GPR161 (G-protein coupled receptor 161) in Homo sapiens

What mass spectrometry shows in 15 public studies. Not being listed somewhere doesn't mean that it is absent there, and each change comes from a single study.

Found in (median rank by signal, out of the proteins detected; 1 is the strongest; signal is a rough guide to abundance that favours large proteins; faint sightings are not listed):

* K029A cells — no. 3000 of 6600 (1 study)
* UPMM3 cells — no. 2100 of 3200 (1 study)
* MEL202 R625G-DEG cells — no. 4400 of 7900 (1 study)

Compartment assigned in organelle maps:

* cytosol (UniProt gives cell projection and cilium membrane) — U2OS cells

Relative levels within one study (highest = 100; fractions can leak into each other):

* MDA-MB-157 cells 100, SUM149PT cells 80, HCC1143 cells 80, HCC38 cells 75, down to MCF7 cells 55

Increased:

* human HT-1080 fibrosarcoma cells | RSL3 vs vehicle (DMSO) | 1.5-fold (n=3)
* H9 human embryonic stem cells differentiating into induced neurons by NGN2 induction | day 4 vs day 0 of neuronal differentiation | 1.3-fold (n=2)
* H9 human embryonic stem cells differentiating into induced neurons by NGN2 induction | day 6 vs day 0 of neuronal differentiation | 1.6-fold (n=2)
* H9 human embryonic stem cells differentiating into induced neurons by NGN2 induction | day 8 vs day 0 of neuronal differentiation | 2.8-fold (n=2)
* H9 human embryonic stem cells differentiating into induced neurons by NGN2 induction | day 10 vs day 0 of neuronal differentiation | 2.9-fold (n=2)
* H9 human embryonic stem cells differentiating into induced neurons by NGN2 induction | day 12 vs day 0 of neuronal differentiation | 2-fold (n=2)
* human K029A melanoma cells | pitavastatin (24 h) vs DMSO, in BRAF-inhibitor resistant cells | 1.4-fold (n=3)

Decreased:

* lysosomes purified from human HEK293T cells | LYSET knockout vs wild type | 8.8-fold (n=3)
* proliferative early-passage human IMR90 lung fibroblasts | serum starvation (0.01% FBS, 1 day) vs complete medium | quantified only in untreated (n=3)
* proliferative early-passage human IMR90 lung fibroblasts | hydrogen peroxide (2 h, lysed 24 h later) vs untreated | quantified only in untreated (n=3)
* human induced pluripotent stem cells 201B7 vs human dermal fibroblasts HDF1388 in culture | iPSC 201B7 vs parental dermal fibroblasts | quantified only in Fibroblasts (n=3)
* human K029A melanoma cells | chronic BRAF-inhibitor resistant vs parental, both DMSO-treated | 11-fold (n=3)
* human OMM2.5 uveal melanoma cells expressing Cas9 with a doxycycline-inducible CDS2 sgRNA | doxycycline-induced CDS2 knockout vs DMSO vehicle | 1.6-fold (n=3)

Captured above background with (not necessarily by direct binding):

* cell surface of human 293T cells | biotinylated glycoproteins vs non-biotinylated background, parental cells | quantified only in PAR surface (n=4)
* streptavidin pull-downs from patient-derived glioblastoma culture U3047MG | endocytosed biotinylated capture vs control capture, hypoxia | quantified only in Endocytosed hypoxia (n=3)

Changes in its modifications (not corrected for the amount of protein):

* S517 phosphorylation (Q8N6U8): human BT-474 cells | 10% serum (10 min) vs untreated | 4.9-fold lower (n=4)
* S517 phosphorylation (Q8N6U8): human RPE-1 retinal pigment epithelial cells | DYRK1A(WT)-SFB overexpression vs parental | 1.9-fold higher (n=4)
* S517 phosphorylation (Q8N6U8): human RPE-1 retinal pigment epithelial cells | kinase-dead DYRK1A(K188R)-SFB vs wild-type DYRK1A-SFB overexpression | 2.3-fold lower (n=4)